# PC 44:10

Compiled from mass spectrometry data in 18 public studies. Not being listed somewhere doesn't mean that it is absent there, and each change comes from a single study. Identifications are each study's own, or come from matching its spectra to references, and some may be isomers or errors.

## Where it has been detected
  kidney (Mus musculus) — 2 studies
  blood plasma (Mus musculus) — 2 studies
  sciatic nerve (Mus musculus) — 2 studies
  brain (Mus musculus) — 2 studies
  cultured cells (Trypanosoma brucei brucei) — 2 studies
  skeletal muscle (Danio rerio) — 1 study
  blood plasma (Homo sapiens) — 1 study
  A375 cells (Homo sapiens) — 1 study
  MIA PaCa-2 cells (Homo sapiens) — 1 study
  testis (Mus musculus) — 1 study
  retina (Mus musculus) — 1 study
  dorsal root ganglion (Mus musculus) — 1 study
  cerebral cortex (Mus musculus) — 1 study
  skeletal muscle (Mus musculus) — 1 study
  lung airways (Mus musculus) — 1 study
  blood serum (Mus musculus) — 1 study
  spinal cord (Mus musculus) — 1 study
  mPDAC1 cells (Mus musculus) — 1 study
  pancreatic cancer cells (Mus musculus) — 1 study
  liver (Mus musculus) — 1 study
  hippocampus (Rattus norvegicus) — 1 study
  gastrocnemius muscle (Rattus norvegicus) — 1 study
  heart (Rattus norvegicus) — 1 study
  lung (Rattus norvegicus) — 1 study
  liver (Rattus norvegicus) — 1 study

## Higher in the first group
  high-fat diet for 10 weeks vs chow diet, both in adult mice, in blood plasma of male C57BL/6 mice: 3.5x (n=10)

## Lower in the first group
  TgLC vs TgL mice after tamoxifen, both fasted, in serum of adult mice: 2.5x (n=4)
  fasted vs fed in TgL mice after tamoxifen, in serum of adult mice: 3.5x (n=4)
  MMV688776 (0.5 µM, 5 h) vs DMSO, in cultured bloodstream-form Trypanosoma brucei brucei strain 427 cells: 1.6x (n=3)
  lipid-depleted vs lipid-replete serum, in RPMI, in KrasG12D; Trp53-null mouse pancreatic ductal adenocarcinoma cells (mPDAC1) cultured in RPMI-1640: 3.6x (n=3)
  lipid-depleted vs lipid-replete serum, in TIFM, in KrasG12D; Trp53-null mouse pancreatic ductal adenocarcinoma cells (mPDAC1) cultured in TIFM: 1.7x (n=3)
  lipid-depleted vs lipid-replete serum, in TIFM + arginine, in KrasG12D; Trp53-null mouse pancreatic ductal adenocarcinoma cells (mPDAC1) cultured in TIFM supplemented with 1.149 mM arginine: 2x (n=3)
  Fads2 knockout vs wild type, in testis of 8-10 week old male C57BL/6J mice: 41x (n=3)